## Proteome of the cold-seep bacterium Erythrobacter flavus 21-3 grown in 2216E marine broth [1-244 of 1952]

Erythrobacter flavus 21-3 is an aerobic alphaproteobacterium isolated from cold-seep sediment in the South China Sea. It uses a newly described pathway in which thiosulfate dehydrogenase (TsdA) converts thiosulfate to tetrathionate and a SoxB thiosulfohydrolase releases elemental sulfur from it; sulfur dioxygenases can oxidize the sulfur further to sulfite. It lacks the typical Sox enzyme system. Cells were grown in rich 2216E marine medium with or without added thiosulfate, harvested after 18 or 36 hours, and lysed in urea for whole-cell proteomics with isobaric labelling.

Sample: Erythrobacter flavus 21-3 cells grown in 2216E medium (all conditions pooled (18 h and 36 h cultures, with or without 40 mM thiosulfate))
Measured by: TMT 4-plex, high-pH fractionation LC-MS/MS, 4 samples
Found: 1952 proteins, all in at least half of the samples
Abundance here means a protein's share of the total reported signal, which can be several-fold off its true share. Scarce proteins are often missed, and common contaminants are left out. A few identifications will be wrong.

id	accession	protein	share (%)
groL	D0Y83_01160	chaperonin GroEL	0.9
rpoB	D0Y83_01105	DNA-directed RNA polymerase subunit beta	0.78
rpoC	D0Y83_01100	DNA-directed RNA polymerase subunit beta	0.7
tuf	D0Y83_12980	elongation factor Tu	0.59
D0Y83_03835	D0Y83_03835	glutamate dehydrogenase	0.59
dnaK	D0Y83_10735	molecular chaperone DnaK	0.58
D0Y83_06845	D0Y83_06845	TonB-dependent receptor	0.51
D0Y83_00290	D0Y83_00290	TonB-dependent receptor	0.5
acnA	D0Y83_05240	aconitate hydratase AcnA	0.49
secA	D0Y83_09635	preprotein translocase subunit SecA	0.46
clpB	D0Y83_06840	ATP-dependent chaperone ClpB	0.42
D0Y83_08600	D0Y83_08600	elongation factor Ts	0.42
fusA	D0Y83_12985	elongation factor G	0.41
D0Y83_12225	D0Y83_12225	30S ribosomal protein S1	0.4
pnp	D0Y83_14260	polyribonucleotide nucleotidyltransferase	0.39
D0Y83_12775	D0Y83_12775	2-oxoglutarate dehydrogenase E1 component	0.38
D0Y83_12725	D0Y83_12725	M3 family peptidase	0.38
D0Y83_01215	D0Y83_01215	AAA family ATPase	0.38
D0Y83_06805	D0Y83_06805	S46 family peptidase	0.36
D0Y83_00630	D0Y83_00630	S9 family peptidase	0.34
D0Y83_14310	D0Y83_14310	translation initiation factor IF-2	0.32
D0Y83_06820	D0Y83_06820	insulinase family protein	0.31
D0Y83_06560	D0Y83_06560	trigger factor	0.3
D0Y83_12510	D0Y83_12510	NADP-dependent isocitrate dehydrogenase	0.3
D0Y83_10395	D0Y83_10395	phosphopyruvate hydratase	0.3
atpD	D0Y83_13690	F0F1 ATP synthase subunit beta	0.29
thiC	D0Y83_00625	phosphomethylpyrimidine synthase ThiC	0.28
D0Y83_06105	D0Y83_06105	DUF885 domain-containing protein	0.28
D0Y83_13795	D0Y83_13795	leucyl aminopeptidase	0.28
D0Y83_05480	D0Y83_05480	cystathionine gamma-synthase family protein	0.27
D0Y83_05375	D0Y83_05375	ATP-dependent metallopeptidase FtsH/Yme1/Tma family protein	0.27
hppD	D0Y83_11155	4-hydroxyphenylpyruvate dioxygenase	0.27
D0Y83_12535	D0Y83_12535	alanine--tRNA ligase	0.26
gyrB	D0Y83_04350	DNA topoisomerase (ATP-hydrolyzing) subunit B	0.26
D0Y83_08780	D0Y83_08780	aspartate--tRNA ligase	0.26
D0Y83_02625	D0Y83_02625	electron transfer flavoprotein subunit beta/FixA family protein	0.26
D0Y83_13730	D0Y83_13730	SDR family NAD(P)-dependent oxidoreductase	0.26
mdh	D0Y83_12760	malate dehydrogenase	0.26
typA	D0Y83_13915	translational GTPase TypA	0.25
D0Y83_12115	D0Y83_12115	peptidase M2 family protein	0.25
D0Y83_09865	D0Y83_09865	fructose bisphosphate aldolase	0.25
D0Y83_13675	D0Y83_13675	F0F1 ATP synthase subunit alpha	0.25
D0Y83_10540	D0Y83_10540	glycine--tRNA ligase subunit beta	0.25
D0Y83_13705	D0Y83_13705	S9 family peptidase	0.25
D0Y83_12910	D0Y83_12910	50S ribosomal protein L5	0.24
D0Y83_11110	D0Y83_11110	Tetratricopeptide repeat protein	0.24
D0Y83_01405	D0Y83_01405	multifunctional 2,3-cyclic-nucleotide 2-phosphodiesterase/5-nucleotidase/3-nucleotidase	0.24
D0Y83_08470	D0Y83_08470	endopeptidase La	0.24
D0Y83_11420	D0Y83_11420	NADH-quinone oxidoreductase subunit G	0.24
D0Y83_02615	D0Y83_02615	ADP-forming succinate--CoA ligase subunit beta	0.24
D0Y83_11465	D0Y83_11465	acetyl-CoA C-acyltransferase	0.24
bamA	D0Y83_08635	outer membrane protein assembly factor BamA	0.23
D0Y83_06185	D0Y83_06185	amidohydrolase	0.23
gap	D0Y83_09830	type I glyceraldehyde-3-phosphate dehydrogenase	0.22
D0Y83_09580	D0Y83_09580	adenosylhomocysteinase	0.22
clpA	D0Y83_02805	ATP-dependent Clp protease ATP-binding subunit ClpA	0.22
D0Y83_03975	D0Y83_03975	leucine--tRNA ligase	0.22
D0Y83_01200	D0Y83_01200	DNA polymerase I	0.22
D0Y83_06860	D0Y83_06860	TonB-dependent receptor	0.21
D0Y83_10805	D0Y83_10805	pyruvate dehydrogenase complex dihydrolipoamide acetyltransferase	0.21
D0Y83_12770	D0Y83_12770	succinate--CoA ligase subunit alpha	0.21
nusA	D0Y83_14320	transcription termination/antitermination protein NusA	0.21
D0Y83_07290	D0Y83_07290	adenylosuccinate synthase	0.21
glnA	D0Y83_07040	type I glutamate--ammonia ligase	0.21
D0Y83_10545	D0Y83_10545	pyruvate, phosphate dikinase	0.21
D0Y83_06150	D0Y83_06150	50S ribosomal protein L1	0.21
D0Y83_15210	D0Y83_15210	TonB-dependent siderophore receptor	0.2
D0Y83_12895	D0Y83_12895	50S ribosomal protein L6	0.2
D0Y83_10355	D0Y83_10355	carbamoyl-phosphate synthase large subunit	0.2
D0Y83_02585	D0Y83_02585	isoleucine--tRNA ligase	0.19
uvrA	D0Y83_12700	excinuclease ABC subunit UvrA	0.19
D0Y83_04060	D0Y83_04060	acetyl-CoA C-acyltransferase	0.19
mmsA	D0Y83_06005	methylmalonate-semialdehyde dehydrogenase (CoA acylating)	0.19
D0Y83_12795	D0Y83_12795	DNA mismatch repair protein MutT	0.19
ftsZ	D0Y83_07195	cell division protein FtsZ	0.19
D0Y83_12430	D0Y83_12430	polysaccharide biosynthesis tyrosine autokinase	0.19
D0Y83_06800	D0Y83_06800	Asp-tRNA(Asn)/Glu-tRNA(Gln) amidotransferase GatCAB subunit B	0.19
D0Y83_01135	D0Y83_01135	50S ribosomal protein L7/L12	0.18
D0Y83_11960	D0Y83_11960	glutamate-5-semialdehyde dehydrogenase	0.18
D0Y83_15355	D0Y83_15355	pimeloyl-CoA dehydrogenase large subunit	0.18
topA	D0Y83_13200	type I DNA topoisomerase	0.18
D0Y83_03900	D0Y83_03900	peptidase M28	0.18
D0Y83_04210	D0Y83_04210	DUF853 family protein	0.18
D0Y83_05505	D0Y83_05505	M1 family peptidase	0.18
D0Y83_12290	D0Y83_12290	adenylosuccinate lyase	0.18
D0Y83_02445	D0Y83_02445	phosphomannomutase/phosphoglucomutase	0.18
rho	D0Y83_02970	transcription termination factor Rho	0.18
D0Y83_10640	D0Y83_10640	MoxR family ATPase	0.18
D0Y83_11290	D0Y83_11290	peptidylprolyl isomerase	0.18
D0Y83_09495	D0Y83_09495	acetyl/propionyl/methylcrotonyl-CoA carboxylase subunit alpha	0.18
D0Y83_10460	D0Y83_10460	rod shape-determining protein	0.18
D0Y83_12780	D0Y83_12780	2-oxoglutarate dehydrogenase complex dihydrolipoyllysine-residue succinyltransferase	0.18
D0Y83_10265	D0Y83_10265	30S ribosomal protein S4	0.18
D0Y83_07350	D0Y83_07350	NADH oxidase	0.18
D0Y83_13805	D0Y83_13805	peptidylprolyl isomerase	0.18
D0Y83_09780	D0Y83_09780	alpha-ketoacid dehydrogenase subunit beta	0.18
gatA	D0Y83_06790	Asp-tRNA(Asn)/Glu-tRNA(Gln) amidotransferase subunit GatA	0.17
D0Y83_12970	D0Y83_12970	50S ribosomal protein L3	0.17
D0Y83_12455	D0Y83_12455	dehydrogenase	0.17
D0Y83_06870	D0Y83_06870	SDR family NAD(P)-dependent oxidoreductase	0.17
accC	D0Y83_08315	acetyl-CoA carboxylase biotin carboxylase subunit	0.17
D0Y83_05985	D0Y83_05985	acyl-CoA dehydrogenase	0.17
D0Y83_12860	D0Y83_12860	adenylate kinase	0.17
D0Y83_02510	D0Y83_02510	aminopeptidase N	0.17
D0Y83_11335	D0Y83_11335	glutamate--tRNA ligase	0.17
D0Y83_06715	D0Y83_06715	valine--tRNA ligase	0.17
D0Y83_07260	D0Y83_07260	phosphoglycerate dehydrogenase	0.17
D0Y83_12490	D0Y83_12490	UDP-N-acetyl-D-mannosamine dehydrogenase	0.17
D0Y83_02630	D0Y83_02630	electron transfer flavoprotein subunit alpha/FixB family protein	0.17
D0Y83_11340	D0Y83_11340	citrate synthase	0.17
D0Y83_04545	D0Y83_04545	co-chaperone YbbN	0.17
katG	D0Y83_05195	catalase/peroxidase HPI	0.17
D0Y83_11115	D0Y83_11115	DNA gyrase subunit A	0.17
D0Y83_03770	D0Y83_03770	amidohydrolase	0.16
D0Y83_12835	D0Y83_12835	DNA-directed RNA polymerase subunit alpha	0.16
D0Y83_15550	D0Y83_15550	toxic anion resistance protein	0.16
D0Y83_04245	D0Y83_04245	S9 family peptidase	0.16
D0Y83_05970	D0Y83_05970	enoyl-CoA hydratase	0.16
D0Y83_06065	D0Y83_06065	acetyl/propionyl/methylcrotonyl-CoA carboxylase subunit alpha	0.16
D0Y83_00545	D0Y83_00545	DM2 domain-containing protein	0.16
D0Y83_15580	D0Y83_15580	TonB-dependent receptor	0.16
bioB	D0Y83_09480	biotin synthase BioB	0.16
D0Y83_11875	D0Y83_11875	succinate dehydrogenase flavoprotein subunit	0.16
D0Y83_07690	D0Y83_07690	TonB-dependent receptor	0.16
D0Y83_12940	D0Y83_12940	30S ribosomal protein S3	0.16
metH	D0Y83_05870	methionine synthase	0.16
D0Y83_01040	D0Y83_01040	YebC/PmpR family DNA-binding transcriptional regulator	0.16
D0Y83_02390	D0Y83_02390	ribose-phosphate pyrophosphokinase	0.16
D0Y83_00775	D0Y83_00775	acyl-CoA dehydrogenase	0.16
D0Y83_08605	D0Y83_08605	UMP kinase	0.16
rnr	D0Y83_10790	ribonuclease R	0.15
D0Y83_13680	D0Y83_13680	F0F1 ATP synthase subunit gamma	0.15
D0Y83_04980	D0Y83_04980	Translocation and assembly module TamB C-terminal domain-containing protein	0.15
D0Y83_11435	D0Y83_11435	NADH-quinone oxidoreductase subunit D	0.15
D0Y83_04240	D0Y83_04240	aminopeptidase P family protein	0.15
D0Y83_13350	D0Y83_13350	insulinase family protein	0.15
D0Y83_12990	D0Y83_12990	30S ribosomal protein S7	0.15
D0Y83_03885	D0Y83_03885	threonine--tRNA ligase	0.14
D0Y83_12190	D0Y83_12190	signal recognition particle protein	0.14
D0Y83_12655	D0Y83_12655	argininosuccinate synthase	0.14
D0Y83_06955	D0Y83_06955	arginine--tRNA ligase	0.14
D0Y83_02130	D0Y83_02130	aminotransferase class I/II-fold pyridoxal phosphate-dependent enzyme	0.14
D0Y83_12080	D0Y83_12080	50S ribosomal protein L9	0.14
D0Y83_11690	D0Y83_11690	electron transfer flavoprotein-ubiquinone oxidoreductase	0.14
rpoD	D0Y83_10320	RNA polymerase sigma factor RpoD	0.14
D0Y83_02900	D0Y83_02900	acyl-CoA dehydrogenase	0.14
D0Y83_06245	D0Y83_06245	TonB-dependent siderophore receptor	0.14
D0Y83_03155	D0Y83_03155	long-chain fatty acid--CoA ligase	0.14
D0Y83_02235	D0Y83_02235	flagellar motor protein MotB	0.14
D0Y83_02275	D0Y83_02275	cold-shock protein	0.14
D0Y83_02270	D0Y83_02270	aspartate aminotransferase family protein	0.14
purL	D0Y83_10185	phosphoribosylformylglycinamidine synthase subunit PurL	0.14
D0Y83_15690	D0Y83_15690	protease modulator HflK	0.14
D0Y83_11140	D0Y83_11140	pyruvate dehydrogenase complex E1 component subunit beta	0.14
D0Y83_08610	D0Y83_08610	ribosome recycling factor	0.14
D0Y83_12745	D0Y83_12745	TonB-dependent receptor	0.14
D0Y83_13910	D0Y83_13910	TonB-dependent receptor	0.13
D0Y83_09775	D0Y83_09775	3-methyl-2-oxobutanoate dehydrogenase (2-methylpropanoyl-transferring) subunit alpha	0.13
D0Y83_02640	D0Y83_02640	efflux RND transporter permease subunit	0.13
D0Y83_07450	D0Y83_07450	DUF885 domain-containing protein	0.13
D0Y83_02345	D0Y83_02345	phenylalanine--tRNA ligase subunit beta	0.13
D0Y83_07430	D0Y83_07430	phosphoenolpyruvate carboxykinase	0.13
glpX	D0Y83_02395	class II fructose-bisphosphatase	0.13
lpdA	D0Y83_10820	dihydrolipoyl dehydrogenase	0.13
D0Y83_00785	D0Y83_00785	TonB-dependent receptor	0.13
D0Y83_13175	D0Y83_13175	glucose-6-phosphate isomerase	0.13
D0Y83_09785	D0Y83_09785	2-oxo acid dehydrogenase subunit E2	0.13
D0Y83_15240	D0Y83_15240	MBL fold metallo-hydrolase	0.13
D0Y83_12370	D0Y83_12370	DEAD/DEAH box helicase	0.13
D0Y83_07465	D0Y83_07465	alpha/beta fold hydrolase	0.13
D0Y83_12005	D0Y83_12005	elongation factor 4	0.13
D0Y83_01130	D0Y83_01130	50S ribosomal protein L10	0.13
argB	D0Y83_04515	acetylglutamate kinase	0.13
rplK	D0Y83_06145	50S ribosomal protein L11	0.13
D0Y83_11540	D0Y83_11540	ribonuclease E/G	0.13
D0Y83_00495	D0Y83_00495	acyl-CoA dehydrogenase	0.13
D0Y83_15545	D0Y83_15545	fatty acyl-AMP ligase	0.13
acs	D0Y83_09695	acetate--CoA ligase	0.13
D0Y83_06460	D0Y83_06460	TonB-dependent receptor	0.12
grxD	D0Y83_14445	Grx4 family monothiol glutaredoxin	0.12
D0Y83_06575	D0Y83_06575	ATP-dependent Clp protease proteolytic subunit	0.12
D0Y83_13960	D0Y83_13960	peptidase S10	0.12
ettA	D0Y83_08260	energy-dependent translational throttle protein EttA	0.12
D0Y83_10300	D0Y83_10300	serine hydroxymethyltransferase	0.12
D0Y83_10570	D0Y83_10570	acyl-CoA dehydrogenase	0.12
D0Y83_08465	D0Y83_08465	YbaB/EbfC family nucleoid-associated protein	0.12
tkt	D0Y83_09825	transketolase	0.12
rpsB	D0Y83_08595	30S ribosomal protein S2	0.12
D0Y83_12900	D0Y83_12900	30S ribosomal protein S8	0.12
D0Y83_04285	D0Y83_04285	AMP-dependent synthetase	0.12
D0Y83_12145	D0Y83_12145	S9 family peptidase	0.12
clpX	D0Y83_06580	ATP-dependent Clp protease ATP-binding subunit ClpX	0.12
D0Y83_00780	D0Y83_00780	acyl-CoA dehydrogenase	0.12
D0Y83_12140	D0Y83_12140	aspartate-semialdehyde dehydrogenase	0.12
D0Y83_12885	D0Y83_12885	30S ribosomal protein S5	0.12
D0Y83_11720	D0Y83_11720	fatty-acid--CoA ligase	0.12
D0Y83_14485	D0Y83_14485	PAS domain S-box protein	0.12
nuoF	D0Y83_11425	NADH-quinone oxidoreductase subunit NuoF	0.12
D0Y83_00555	D0Y83_00555	peptidase S41	0.12
fsa	D0Y83_13600	fructose-6-phosphate aldolase	0.12
D0Y83_13800	D0Y83_13800	LPS-assembly protein LptD	0.12
D0Y83_08990	D0Y83_08990	MBL fold metallo-hydrolase	0.12
D0Y83_09330	D0Y83_09330	NAD-dependent succinate-semialdehyde dehydrogenase	0.12
D0Y83_08535	D0Y83_08535	hydantoinase/oxoprolinase family protein	0.11
trxA	D0Y83_09615	thioredoxin	0.11
D0Y83_05420	D0Y83_05420	Peptidase M14 domain-containing protein	0.11
D0Y83_14045	D0Y83_14045	FAA hydrolase family protein	0.11
ychF	D0Y83_10495	redox-regulated ATPase YchF	0.11
D0Y83_02005	D0Y83_02005	methionine adenosyltransferase	0.11
D0Y83_11285	D0Y83_11285	triose-phosphate isomerase	0.11
D0Y83_10340	D0Y83_10340	GatB/YqeY domain-containing protein	0.11
D0Y83_15700	D0Y83_15700	Do family serine endopeptidase	0.11
D0Y83_15615	D0Y83_15615	CoA transferase subunit A	0.11
D0Y83_12605	D0Y83_12605	porin family protein	0.11
cysK	D0Y83_10580	cysteine synthase A	0.11
rnd	D0Y83_08770	ribonuclease D	0.11
D0Y83_10100	D0Y83_10100	nitronate monooxygenase	0.11
D0Y83_08665	D0Y83_08665	Glu/Leu/Phe/Val dehydrogenase	0.11
D0Y83_04320	D0Y83_04320	isovaleryl-CoA dehydrogenase	0.11
fabG	D0Y83_12040	3-oxoacyl-[acyl-carrier-protein] reductase	0.11
rimO	D0Y83_06410	30S ribosomal protein S12 methylthiotransferase RimO	0.11
D0Y83_04425	D0Y83_04425	L-aspartate oxidase	0.11
D0Y83_04560	D0Y83_04560	saccharopine dehydrogenase	0.11
D0Y83_11820	D0Y83_11820	IMP dehydrogenase	0.11
purH	D0Y83_03730	bifunctional phosphoribosylaminoimidazolecarboxamide formyltransferase/IMP cyclohydrolase PurH	0.11
D0Y83_08475	D0Y83_08475	HU family DNA-binding protein	0.11
D0Y83_15490	D0Y83_15490	superoxide dismutase	0.11
D0Y83_09440	D0Y83_09440	acyl-CoA carboxylase subunit beta	0.11
fabD	D0Y83_12045	[acyl-carrier-protein] S-malonyltransferase	0.11
D0Y83_04375	D0Y83_04375	glutamine-hydrolyzing GMP synthase	0.11
D0Y83_05360	D0Y83_05360	aldehyde dehydrogenase family protein	0.11
D0Y83_13425	D0Y83_13425	peptidylprolyl isomerase	0.11
putA	D0Y83_04575	bifunctional proline dehydrogenase/L-glutamate gamma-semialdehyde dehydrogenase PutA	0.11
D0Y83_04000	D0Y83_04000	ribonuclease D	0.11
D0Y83_00480	D0Y83_00480	acyl-CoA dehydrogenase	0.11
recA	D0Y83_12560	recombinase RecA	0.11
D0Y83_01980	D0Y83_01980	histidine--tRNA ligase	0.11
D0Y83_14910	D0Y83_14910	flagellin FliC	0.11
D0Y83_07140	D0Y83_07140	UDP-N-acetylmuramoyl-L-alanyl-D-glutamate--2, 6-diaminopimelate ligase	0.1
pspA	D0Y83_14335	phage shock protein PspA	0.1
fabF	D0Y83_08795	beta-ketoacyl-[acyl-carrier-protein] synthase II	0.1
prfB	D0Y83_11525	peptide chain release factor 2	0.1
D0Y83_12185	D0Y83_12185	30S ribosomal protein S16	0.1
D0Y83_15585	D0Y83_15585	isopenicillin N synthase family oxygenase	0.1

The chaperonins GroEL, DnaK and ClpB, the RNA polymerase core, and the translation factors EF-Tu, EF-Ts, EF-G and IF-2 rank near the top, alongside TCA-cycle enzymes such as aconitase, NADP-isocitrate dehydrogenase, 2-oxoglutarate dehydrogenase and malate dehydrogenase. Two TonB-dependent outer-membrane receptors and several secreted or periplasmic peptidases are also prominent, which fits a heterotroph growing on peptide-rich broth. D0Y83_01405, annotated as a multifunctional cyclic-nucleotide phosphodiesterase/nucleotidase and located in the thiosulfate-oxidation gene cluster, is among the more abundant proteins. Values are percentage shares of the summed intensity pooled across all growth conditions, not absolute amounts.